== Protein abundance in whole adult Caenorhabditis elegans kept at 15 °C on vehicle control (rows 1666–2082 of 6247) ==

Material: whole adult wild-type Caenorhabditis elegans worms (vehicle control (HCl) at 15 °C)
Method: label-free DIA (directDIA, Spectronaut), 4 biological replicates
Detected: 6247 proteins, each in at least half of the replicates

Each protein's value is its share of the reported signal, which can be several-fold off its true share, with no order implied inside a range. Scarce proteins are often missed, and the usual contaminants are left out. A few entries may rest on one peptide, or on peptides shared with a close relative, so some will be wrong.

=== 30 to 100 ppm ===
acl-1 (Putative 1-acyl-sn-glycerol-3-phosphate acyltransferase acl-1)
acox-1.1 (Acyl-coenzyme A oxidase acox-1.1)
akap-1 (KH domain-containing protein akap-1)
algn-11 (GDP-Man:Man(3)GlcNAc(2)-PP-Dol alpha-1,2-mannosyltransferase)
algn-9 (Alpha-1,2-mannosyltransferase algn-9)
alh-13 (Probable delta-1-pyrroline-5-carboxylate synthase)
aos-1 (SUMO-activating enzyme subunit aos-1)
arl-1 (ADP-ribosylation factor-like protein 1)
arx-1 (Actin-related protein 3)
B0280.9 (U3 small nucleolar RNA-associated protein 18 homolog)
B0334.3b (2-hydroxyacyl-CoA lyase 1)
B0513.4a (Transposase)
best-14 (Bestrophin homolog 14)
bre-1 (GDP-mannose 4,6 dehydratase 1)
bub-3 (Mitotic checkpoint protein bub-3)
C01A2.3 (Membrane insertase YidC\/Oxa\/ALB C-terminal domain-containing protein)
C01B10.3 (Endonuclease\/exonuclease\/phosphatase family protein)
C01F1.2 (Thioredoxin domain-containing protein)
C01F6.8b (Methylosome subunit pICln)
C05C8.3 (peptidylprolyl isomerase)
C05E4.1 (Serpin domain-containing protein)
C06G3.5a (Adenosine deaminase domain-containing protein)
C06H2.3a (Glucosamine 6-phosphate N-acetyltransferase)
C06H2.6a (Late endosomal\/lysosomal adaptor and MAPK and MTOR activator 5)
C08B6.8 (Probable oligoribonuclease)
C09G9.1a (Rhomboid domain-containing protein)
C10B5.3
C10G11.5a (Pantothenate kinase)
C11D2.4 (Queuosine 5'-phosphate N-glycosylase\/hydrolase)
C12C8.2a (cystathionine gamma-lyase)
C12D12.1a (IgGFc_binding domain-containing protein)
C14C10.4 (Leucine-rich PPR motif-containing protein, mitochondrial)
C15H11.4
C16C10.4 (Probable histone deacetylase complex subunit SAP18)
C17G10.8 (SCP2 domain-containing protein)
C17H12.1a (WD_REPEATS_REGION domain-containing protein)
C23F12.1a (Calponin-homology (CH) domain-containing protein)
C23F12.1d (Calponin-homology (CH) domain-containing protein)
C23H3.2a (DUF3810 domain-containing protein)
C24A11.9 (Decaprenyl-diphosphate synthase subunit 2)
C24G6.8 (Probable peptidyl-tRNA hydrolase 2)
C24H12.4a (ATP-dependent RNA helicase)
C25A1.13 (Large ribosomal subunit protein mL43)
C25A1.20 (Proteasome assembly chaperone 3)
C25D7.7 (small monomeric GTPase)
C27B7.2 (Phospholipid scramblase)
C28D4.2b (Choline\/ethanolamine kinase)
C30H7.2a (Thioredoxin domain-containing protein)
C31C9.1a (Protein TolB)
C32E8.9 (Enoyl-CoA hydratase\/isomerase family protein)
C32H11.12 (CUB-like domain-containing protein)
C33A12.7 (Metallo-beta-lactamase domain-containing protein)
C34D4.12a (Peptidyl-prolyl cis-trans isomerase)
C34D4.4 (Uncharacterized Golgi apparatus membrane protein-like protein C34D4.4)
C35C5.9 (Group-specific protein)
C36B1.3 (DNA-directed RNA polymerase RpoA\/D\/Rpb3-type domain-containing protein)
C39E9.13 (Replication factor C subunit 3)
C44C1.2 (GH18 domain-containing protein)
C49H3.9 (C3HC-type domain-containing protein)
C52D10.9 (Skp1-related protein)
C54C6.2 (Tubulin beta chain)
C55A6.12a (THAP4-like heme-binding beta-barrel domain-containing protein)
cap-2 (F-actin-capping protein subunit beta)
cbs-1 (Cystathionine beta-synthase cbs-1)
cchl-1 (Probable holocytochrome-c-type synthase)
CD4.2
CD4.3 (Ribosomal protein S10 domain-containing protein)
CD4.4 (VPS37 C-terminal domain-containing protein)
cdk-7 (Cyclin-dependent kinase 7)
cdkr-3 (CDK5RAP3 protein homolog)
cks-1 (Cyclin-dependent kinases regulatory subunit)
clec-91 (C-type lectin domain-containing protein 91)
coq-5 (2-methoxy-6-polyprenyl-1,4-benzoquinol methylase, mitochondrial)
crn-1 (Flap endonuclease 1)
cup-2 (Derlin-1)
cutc-1 (Copper homeostasis protein cutC homolog)
cyn-6 (Peptidyl-prolyl cis-trans isomerase 6)
cyn-9 (Peptidyl-prolyl cis-trans isomerase 9)
D1014.3a (Alpha-soluble NSF attachment protein)
D1025.4 (Nematode Specific Peptide family, group C)
D1054.8 (DeHydrogenases, Short chain)
D1086.11b (DUF19 domain-containing protein)
D2005.3 (Uncharacterized protein D2005.3)
daf-8 (Smad protein daf-8)
dcap-1 (mRNA-decapping enzyme 1)
dcn-1 (Defective in cullin neddylation protein 1)
ddi-1 (Protein DDI1 homolog 1)
deb-1 (Vinculin)
dhp-2 (Dihydropyrimidinase 2)
dhrs-4 (Dehydrogenase/reductase SDR family member 4)
dis-3 (Probable exosome complex exonuclease RRP44)
djr-1.1 (Glutathione-independent glyoxalase DJR-1.1)
dpy-18 (Prolyl 4-hydroxylase subunit alpha-1)
dtmk-1 (Thymidylate kinase)
E01G4.1a (Rab-GAP TBC domain-containing protein)
E02H9.5 (Glycoside hydrolase family 1 protein)
eas-1 (Probable Golgi transport protein 1)
eif-3.E (Eukaryotic translation initiation factor 3 subunit E)
elo-2 (Long chain fatty acid elongase 2)
epg-3 (Ectopic P granules protein 3)
erp-44.2 (Endoplasmic reticulum resident protein 44.2)
exos-2 (Exosome complex component RRP4 homolog)
F01F1.5 (Peptidase S9 prolyl oligopeptidase catalytic domain-containing protein)
F02E9.1 (Protein yippee-like)
F07A11.2a (glutamine--fructose-6-phosphate transaminase (isomerizing))
F07A11.5 (Ribokinase)
F08H9.7 (C-type LECtin)
F11G11.5 (Membrane protein BRI3)
F13C5.5
F15G9.1 (Uncharacterized protein F15G9.1)
F17A9.5 (NADH:flavin oxidoreductase\/NADH oxidase N-terminal domain-containing protein)
F18H3.3a (Polyadenylate-binding protein)
F19B6.1a (Uridine kinase)
F20D12.5 (LIM zinc-binding domain-containing protein)
F20D6.11 (Rieske domain-containing protein)
F22B8.7 (MOSC domain-containing protein)
F23B12.6 (Protein farnesyltransferase subunit beta)
F23B12.7 (Uncharacterized protein F23B12.7)
F25D7.2 (Ubiquitin-like domain-containing protein)
F25G6.1 (MULE transposase domain-containing protein)
F25H2.1 (CUE domain-containing protein)
F25H5.6 (Large ribosomal subunit protein mL54)
F26D10.10 (glutamine synthetase)
F26F4.1
F26H9.6 (Ras-related protein Rab-5C)
F28B3.10 (Chloride channel protein CLC-d)
F28B3.8 (Importin N-terminal domain-containing protein)
F28C6.8b (TYR_PHOSPHATASE_2 domain-containing protein)
F30A10.9 (PIN domain-containing protein)
F30F8.9a (Letm1 RBD domain-containing protein)
F32H5.1 (Peptidase C1A papain C-terminal domain-containing protein)
F33D4.5 (39S ribosomal protein L1, mitochondrial)
F35E12.6 (CUB-like domain-containing protein)
F35E8.8 (Glutathione transferase)
F37F2.2 (Probable signal recognition particle 19 kDa protein)
F38A5.2a (TraB domain-containing protein)
F40F8.1 (UMP-CMP kinase 2)
F40G9.17 (26S proteasome non-ATPase regulatory subunit 10)
F42A10.1 (ABC transporter domain-containing protein)
F43C9.2a (EF-hand domain-containing protein)
F43D2.6
F44E2.10 (Malectin domain-containing protein)
F45D11.14 (AAA domain-containing protein)
F46C5.9 (WD_REPEATS_REGION domain-containing protein)
F46E10.9 (Thioredoxin domain-containing protein)
F47B8.8 (Aminopeptidase N-like N-terminal domain-containing protein)
F48E3.3
F49C12.9 (UBA domain-containing protein)
F49D11.10 (WD_REPEATS_REGION domain-containing protein)
F52A8.5 (Glycine cleavage system H protein)
F52B10.1b (Myosin-11)
F53E10.6 (RRP15-like protein)
F53F1.3 (NADP-dependent oxidoreductase domain-containing protein)
F53G2.12a (Complex 1 LYR protein domain-containing protein)
F54C1.7 (EF-hand domain-containing protein)
F54C8.7 (Uncharacterized protein F54C8.7)
F54C9.2 (Heat shock 70 kDa protein 13)
F54D5.7 (Probable glutaryl-CoA dehydrogenase, mitochondrial)
F54D5.8 (J domain-containing protein)
F56A8.6 (RRM domain-containing protein)
F57C2.4 (Toxin)
F57C2.5a (Strictosidine synthase conserved region domain-containing protein)
faah-1 (Fatty acid amide hydrolase 1)
fem-2 (Protein phosphatase fem-2)
gas-1 (Probable NADH dehydrogenase [ubiquinone] iron-sulfur protein 2, mitochondrial)
gck-3 (Germinal center kinase 3)
gcp-2.1 (Glutamate carboxypeptidase 2 homolog)
gna-1 (Glucosamine 6-phosphate N-acetyltransferase)
gstk-1 (Glutathione S-transferase kappa 1)
H12D21.7a (Rhodanese domain-containing protein)
hint-1 (Histidine triad nucleotide-binding protein 1)
hrde-1 (Argonaute protein hrde-1)
ifet-1 (Translational repressor ifet-1)
immt-2 (MICOS complex subunit MIC60-2)
inx-14 (Innexin-14)
inx-16 (Innexin-16)
inx-5 (Innexin-5)
JC8.8 (Transthyretin-like family protein)
jmjd-2 (Lysine-specific demethylase 4)
K03B8.6
K04C2.2 (DNA polymerase V)
K07C11.2 (Aurora kinase)
K07C11.4 (Carboxylic ester hydrolase)
K07C5.8a (Striatin N-terminal domain-containing protein)
K08E3.4
K09A9.3 (Equilibrative nucleoside transporter 3)
K10B3.10a (Spectrin alpha chain)
K10C3.2 (mRNA stability protein)
kin-1 (cAMP-dependent protein kinase catalytic subunit)
kin-10 (Casein kinase II subunit beta)
larp-1 (La-related protein 1)
lem-2 (LEM protein 2)
let-49 (Mediator of RNA polymerase II transcription subunit 7)
let-711 (CCR4-NOT transcription complex subunit let-711)
lonp-1 (Lon protease homolog, mitochondrial)
ltah-1.1 (Aminopeptidase ltah-1.1)
M01D7.7a (G protein subunit alpha q)
M01E11.4b (DUF1080 domain-containing protein)
M01H9.3b (Expressed conserved protein)
M03B6.2 (Major facilitator superfamily (MFS) profile domain-containing protein)
M176.2 (Glutathione synthetase)
M18.7a (Chromatin target of PRMT1 protein C-terminal domain-containing protein)
mcm-6 (DNA replication licensing factor mcm-6)
mlc-4 (Myosin regulatory light chain)
mppb-1 (Mitochondrial-processing peptidase subunit beta)
mpst-1 (Putative thiosulfate sulfurtransferase mpst-1)
mrpl-11 (Large ribosomal subunit protein uL11m)
mrpl-19 (Large ribosomal subunit protein bL19m)
mrpl-45 (Large ribosomal subunit protein mL45)
mrps-18C (Large ribosomal subunit protein uL3m)
mrps-23 (Small ribosomal subunit protein mS23)
mrps-9 (Small ribosomal subunit protein uS9m)
mthf-1 (Probable methylenetetrahydrofolate reductase (NADPH))
mtrr-1 (Methionine synthase reductase)
mxl-1 (Max-like protein 1)
ncbp-2 (Nuclear cap-binding protein subunit 2)
ndub-7 (NADH dehydrogenase [ubiquinone] 1 beta subcomplex subunit 7)
nduf-6 (Probable NADH dehydrogenase [ubiquinone] iron-sulfur protein 6, mitochondrial)
ndx-6 (Putative nudix hydrolase 6)
nol-16 (Nucleolar protein 16)
npp-16 (Nuclear pore complex protein npp-16)
npp-20 (Protein SEC13 homolog)
npp-22 (Nucleoporin ndc-1)
nsf-1 (Vesicle-fusing ATPase)
nsun-1 (26S rRNA (cytosine-C(5))-methyltransferase nsun-1)
nxf-1 (Nuclear RNA export factor 1)
ostd-1 (Dolichyl-diphosphooligosaccharide--protein glycosyltransferase subunit 2)
pfd-1 (Probable prefoldin subunit 1)
pho-11 (Putative acid phosphatase 11)
pir-2 (Probable tyrosine-protein phosphatase pir-2)
plk-1 (Serine/threonine-protein kinase plk-1)
ppm-1.A (Protein phosphatase ppm-1.A)
ppm-1.G (Protein phosphatase ppm-1.G)
pqn-41 (Polyglutamine-repeat protein pqn-41)
prdh-1 (Proline dehydrogenase 1, mitochondrial)
prx-19 (Putative peroxisomal biogenesis factor 19)
psf-1 (Probable DNA replication complex GINS protein PSF1)
puf-12 (Pumilio domain-containing protein 12)
R02F2.9 (Prokaryotic-type class I peptide chain release factors domain-containing protein)
R03A10.4b (Aminotransferase class I\/classII domain-containing protein)
R03E1.2
R04B5.5 (Sorbitol dehydrogenase)
R05D7.4 (AB hydrolase-1 domain-containing protein)
R06A4.8 (Glycogen debranching enzyme)
R07B7.3a
R07H5.1 (Peroxisomal membrane protein PEX14)
R08E5.3 (Methyltransferase domain-containing protein)
R10H10.6 (riboflavin kinase)
R11.1 (Mitochondrial 2-oxodicarboxylate carrier)
R11A8.5 (Prostaglandin E synthase 2)
R12C12.9a (Lysosomal cobalamin transporter)
R13A5.6 (Transthyretin-like family protein)
R148.2 (Late endosomal\/lysosomal adaptor and MAPK and MTOR activator 5)
R166.2 (Cleft lip and palate transmembrane protein 1 homolog)
R31.2a (ANK_REP_REGION domain-containing protein)
R53.5 (Redox-regulatory protein FAM213A)
R74.8a (RING-type domain-containing protein)
rab-6.1 (Ras-related protein rab-6.1)
rad-8 (Reticulon-4-interacting protein 1, mitochondrial)
ran-2 (Ran GTPase-activating protein 2)
ran-3 (Regulator of chromosome condensation)
rig-3 (Neuronal immunoglobulin domain-containing protein rig-3)
rnr-2 (Ribonucleoside-diphosphate reductase small chain)
rpac-19 (Probable DNA-directed RNA polymerases I and III subunit RPAC2)
rskn-2 (Putative ribosomal protein S6 kinase alpha-2)
rsp-2 (Probable splicing factor, arginine/serine-rich 2)
skr-1 (Skp1-related protein)
spcs-1 (Signal peptidase complex subunit 1)
spl-1 (Sphingosine-1-phosphate lyase)
sptl-3 (Serine palmitoyltransferase 3)
srpa-72 (Signal recognition particle subunit SRP72)
stdh-1 (Putative steroid dehydrogenase 1)
stl-1 (Stomatin-like protein stl-1)
T01B7.3 (Ras-related protein Rab-21)
T01C8.2 (PHB domain-containing protein)
T01D3.6a (IgGFc-binding protein-like)
T01H8.2 (L-serine ammonia-lyase)
T03F1.8a (guanylate kinase)
T03F6.1 (Dihydropteridine reductase dhpr\/qdpr)
T04B8.5a (AA_permease domain-containing protein)
T05F1.2 (F-box associated domain-containing protein)
T07D3.7a (Protein argonaute-2)
T07D4.4a (RNA helicase)
T07F10.1a (Aminopeptidase)
T08G11.1a (Vacuolar protein sorting-associated protein 13)
T09A5.15 (Small integral membrane protein 26)
T11G6.8a (Pre-mRNA-splicing factor RBM22)
T12D8.5a (Secreted protein)
T13H5.5 (28S ribosomal protein S18-2, mitochondrial)
T14B4.2 (28S ribosomal protein S18c, mitochondrial)
T14G8.3 (Hypoxia up-regulated protein 1)
T19B10.2 (DUF19 domain-containing protein)
T19D12.1a (VWFA domain-containing protein)
T20D3.6a (HIG1 domain-containing protein)
T20G5.9 (Partner of Y14 and mago)
T21B10.1 (Large ribosomal subunit protein mL50)
T22E7.1a (LRRCT domain-containing protein)
T23B3.2 (Plasma membrane proteolipid 3)
T23G11.7b (Vacuolar protein sorting-associated protein VTA1 homolog)
T23H2.1 (BIG2 domain-containing protein)
T24F1.1 (GTP-binding protein)
T24G10.2 (DM2 domain-containing protein)
T25B9.1 (Aminotransferase class I\/classII domain-containing protein)
T25G3.3 (60S ribosomal export protein NMD3)
T26A5.2a (ANK_REP_REGION domain-containing protein)
T27A10.3a (Choline\/ethanolamine kinase)
T28F4.5
tac-1 (Transforming acid coiled-coil-containing protein 1)
tdo-2 (Tryptophan 2,3-dioxygenase)
tin-9.2 (Mitochondrial import inner membrane translocase subunit Tim10B)
tomm-40 (Mitochondrial import receptor subunit TOM40 homolog)
top-2 (DNA topoisomerase 2 top-2)
tost-1 (Protein tost-1)
ttc-36 (Tetratricopeptide repeat protein 36)
ubc-1 (Ubiquitin-conjugating enzyme E2 1)
ubc-16 (Ubiquitin-conjugating enzyme E2 W)
ubxn-1 (UBX domain-containing protein 1)
ubxn-6 (UBX domain-containing protein 6)
ufd-3 (Ubiquitin fusion degradation protein 3 homolog)
unc-11 (Phosphatidylinositol-binding clathrin assembly protein unc-11)
unc-22 (Twitchin)
vha-14 (V-type proton ATPase subunit D)
vha-6 (V-type proton ATPase 116 kDa subunit a 3)
W02A11.1 (tRNA (adenine(58)-N(1))-methyltransferase catalytic subunit TRMT61A)
W02D3.12 (Succinate dehydrogenase assembly factor 4, mitochondrial)
W02D3.2 (Dihydroorotate dehydrogenase (quinone), mitochondrial)
W04D2.5 (Ribosomal protein S11)
W04D2.6a (RRM domain-containing protein)
W04G3.5 (Ribose-phosphate pyrophosphokinase N-terminal domain-containing protein)
W05B5.1a
W05H9.1a
W06B11.3
W06D11.4 (Histone-lysine N-methyltransferase, H3 lysine-79 specific)
W07E6.2a (NLE domain-containing protein)
W08A12.1c (NadR\/Ttd14 AAA domain-containing protein)
W09C5.1 (Ribosome biogenesis protein NSA2 homolog)
W09D10.1 (Arf-GAP domain-containing protein)
W09H1.5 (Enoyl-[acyl-carrier-protein] reductase, mitochondrial)
wdr-5.1 (WD repeat-containing protein wdr-5.1)
Y104H12BR.1a (Calponin-homology (CH) domain-containing protein)
Y105E8A.19 (Tyrosine--tRNA ligase)
Y110A7A.19 (Small ribosomal subunit protein mS39)
Y116A8C.27a (ATP synthase mitochondrial F1 complex assembly factor 2)
Y16B4A.2 (Carboxypeptidase)
Y24F12A.2a (Ras-related GTP-binding protein C)
Y32G9A.8a (Ig-like domain-containing protein)
Y37A1B.5a (Methanethiol oxidase)
Y38F2AR.2 (Translocon-associated protein subunit gamma)
Y39A1A.11a (Estradiol 17-beta-dehydrogenase 8)
Y39A1A.12 (Origin recognition complex subunit 1)
Y39E4B.3a (CX domain-containing protein)
Y39G10AR.20 (Tubulin-specific chaperone A)
Y40B10A.2a (Catechol O-methyltransferase domain-containing protein 1)
Y40G12A.2 (Ubiquitin carboxyl-terminal hydrolase)
Y42G9A.4a (Mevalonate kinase)
Y43B11AR.1 (MS Related Protein)
Y43C5A.2 (Fibrinogen C-terminal domain-containing protein)
Y43H11AL.2b (Lysosomal amino acid transporter 1)
Y44E3A.3 (Thioredoxin)
Y44E3A.6a (FHA domain-containing protein)
Y45F10A.2 (PUM-HD domain-containing protein)
Y45F10C.4 (UPF0375 protein Y45F10C.4)
Y48B6A.1 (Ribosome biogenesis protein BOP1 homolog)
Y48C3A.16 (Peptidyl-prolyl cis-trans isomerase)
Y48E1B.10 (Glutathione S-transferase)
Y48G9A.8 (PIPK domain-containing protein)
Y49A3A.1
Y49E10.16a (Fungal lipase-like domain-containing protein)
Y50D4B.4a (PAW domain-containing protein)
Y50D7A.10 (ADF-H domain-containing protein)
Y53C12A.3 (Protein YIPF3)
Y53F4B.39 (Beta-lactamase-like protein 2 homolog)
Y53G8AR.6 (SAP domain-containing protein)
Y54E5A.5 (Polysaccharide biosynthesis domain-containing protein)
Y54F10AR.1 (Phosphatidylinositol transfer protein)
Y54F10BM.14 (PHD finger-like domain-containing protein 5A)
Y54G11A.7 (Tetratricopeptide repeat protein 38)
Y54G2A.2a (GB1\/RHD3-type G domain-containing protein)
Y54G2A.45a (Fungal lipase-like domain-containing protein)
Y54G2A.6a (C-type lectin domain-containing protein)
Y55F3AM.8a (Mitochondrial inner membrane protease subunit 2)
Y55F3AR.2 (Thioredoxin domain-containing protein)
Y57A10A.23 (Thioredoxin domain-containing protein)
Y57E12AL.6
Y59A8B.22a (PX domain-containing protein)
Y59A8B.7
Y60A3A.18 (Skp1-related protein)
Y65B4A.6a (RNA helicase)
Y66H1B.2h (Calponin-homology (CH) domain-containing protein)
Y71F9B.16a (J domain-containing protein)
Y71H2AM.13 (Carboxylesterase type B domain-containing protein)
Y71H2AM.8 (protein-histidine N-methyltransferase)
Y73E7A.1a (HMG box domain-containing protein)
Y73F4A.1 (DOMON domain-containing protein Y73F4A.1)
Y73F8A.24a (General transcription factor IIH subunit 4)
Y76B12C.3a (Selenoprotein F\/M domain-containing protein)
Y77E11A.11a (Calpain catalytic domain-containing protein)
Y77E11A.1a (Phosphotransferase)
Y87G2A.13 (Lysosomal cobalamin transporter)
Y92H12BL.1 (Threonylcarbamoyladenosine tRNA methylthiotransferase)
ZC410.5a (Transmembrane protein)
ZC412.3b (Sushi domain-containing protein)
zig-7 (Zwei Ig domain protein zig-7)
ZK1058.4 (PAT complex subunit CCDC47)
ZK1073.1 (Uncharacterized protein ZK1073.1)
ZK112.2a (B-box type zinc finger protein ncl-1)
ZK1127.9b (WW domain-containing protein)
ZK1307.8 (Glucosidase 2 subunit beta)
ZK185.3 (Glycine N-acyltransferase-like protein)
ZK328.2 (Tr-type G domain-containing protein)
ZK353.9 (PITH domain-containing protein ZK353.9)
ZK6.11 (CUB_2 domain-containing protein)
ZK616.4 (Actin)
ZK616.6a (ER membrane protein complex subunit 4)
ZK673.2 (Probable adenylate kinase isoenzyme ZK673.2)
ZK822.5 (Sodium-dependent multivitamin transporter)
ZK973.9 (SS18 N-terminal domain-containing protein)